**Mus musculus Scgb1a1 (Uteroglobin)**

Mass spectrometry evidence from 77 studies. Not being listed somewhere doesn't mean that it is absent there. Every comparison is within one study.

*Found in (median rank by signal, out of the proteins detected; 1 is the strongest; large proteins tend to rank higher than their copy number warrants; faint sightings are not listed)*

bronchoalveolar lavage fluid	#9 of 320 (5 studies, 3 to 380)
lung	#66 of 5000 (22 studies, middle half 12 to 200)
lung neutrophils	#66 of 3800 (1 study)
blood plasma (Mus musculus with Candida albicans)	#65 of 450 (1 study)
type II pneumocytes	#230 of 1600 (1 study)
alveolar type 2 cells	#370 of 3700 (1 study)
urine	#200 of 620 (4 studies, 45 to 380)
blood plasma	#270 of 860 (8 studies, middle half 220 to 320)
blood serum	#320 of 840 (3 studies, 150 to 570)
efferent mesenteric lymph	#210 of 350 (1 study)
cerebrospinal fluid	#630 of 1900 (3 studies, 620 to 820)
lung tumor	#1200 of 5000 (2 studies, 430 to 2100)
glomerulus	#1600 of 7200 (2 studies, 1400 to 1900)
saliva	#1700 of 2700 (1 study)
aorta	#2100 of 4200 (2 studies, 950 to 3200)
kidney	#2900 of 6600 (9 studies, middle half 1700 to 3700)
stomach	#3700 of 7700 (1 study)

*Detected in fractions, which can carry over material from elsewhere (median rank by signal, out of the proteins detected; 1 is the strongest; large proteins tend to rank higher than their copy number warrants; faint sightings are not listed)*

bronchoalveolar lavage fluid, extracellular vesicles	#2 of 330 (1 study)
lung, extracellular vesicles	#12 of 2600 (1 study)
lung, nuclear extract	#34 of 7400 (1 study)
lung, insoluble fraction	#18 of 2000 (1 study)
blood plasma, VLDL	#45 of 170 (1 study)
blood serum, VLDL	#110 of 960 (1 study)

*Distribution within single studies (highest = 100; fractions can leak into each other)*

lung 100, heart 52, skeletal muscle 31, cerebellum 21, down to kidney 18
lung 100
lung 100, kidney 1

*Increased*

amniotic fluid of mouse fetuses; day 17 vs day 15: 5.4× (n=3)
amniotic fluid of mouse fetuses; day 17 vs day 11: 63× (n=3)
blood plasma of C57BL/6J wild-type mice; Candida albicans infection vs naive, in wild-type mice: 36× (n=6)
blood plasma of 8-week-old C57BL/6J wild-type mice; yeast infection (72 h) vs naive, in wild-type mice: 36× (n=6)
blood plasma of haptoglobin-knockout mice; 5 days after Trypanosoma brucei brucei infection vs before infection, in haptoglobin-knockout mice: 3.8× (n=4)
blood plasma of haptoglobin-knockout mice; 12 days after Trypanosoma brucei brucei infection vs before infection, in haptoglobin-knockout mice: 1.6× (n=3)
DTT/ACN-treated serum of adult male DBA/2 mice; malaria-associated ARDS at 7 days post-infection vs uninfected control: 5.6× (n=4)
blood serum of adult male C57BL/6JCrl mice; adenine-induced chronic kidney disease vs control diet, both vehicle-treated: 2.4× (n=5)
serum of mice; H. pylori gavage (4 weeks) vs water gavage: 1.5× (n=6)
kidney of male mice; ischemia-reperfusion injury vs sham, both on control diet: 2.3× (n=3)
kidney of male mice; ischemia-reperfusion injury vs sham, both on methionine-deprived diet: 2.1× (n=3)
lungs of adult mice with doxycycline-inducible Nedd4-2 deletion in lung epithelial cells and littermate controls; pirfenidone vs vehicle in Nedd4-2 conditional knockout mice: 1.9× (n=8)
24 h urine collections from adult LRP2(fl/fl);apoE-Cre mice; proximal tubule megalin deletion vs Cre-negative control, before cardiac arrest and CPR: 12× (n=2)

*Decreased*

bronchoalveolar lavage fluid of mice after intratracheal instillation; carbon black (162 µg, day 1) vs vehicle control: 2× (n=3)
bronchoalveolar lavage fluid of mice; LPS (48 h) vs unchallenged, wild type mice: 10×
bronchoalveolar lavage fluid of mice; LPS (48 h) vs unchallenged, mannose receptor knockout mice: 6.8×
lungs of adult mice with doxycycline-inducible Nedd4-2 deletion in lung epithelial cells and littermate controls; Nedd4-2 conditional knockout vs control, both on vehicle food: 3× (n=8)
lung tissue of mice; bleomycin-induced fibrosis at day 28 vs healthy day 0: 2.3× (n=4)
lung tissue of mice; bleomycin vs saline, in Vcan heterozygous mice: 19× (n=3)
lung of adult C57BL/6J mice; bleomycin (21 days) vs PBS, in wild type: 1.9× (n=3)

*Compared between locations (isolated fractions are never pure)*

Mus musculus; lung vs kidney: quantified only in lung (n=3)
Mus musculus nuclear extract; lung vs liver, ZT7: 1200× higher (n=3)
Mus musculus nuclear extract; lung vs liver, ZT10: quantified only in Lung ZT10 (n=3)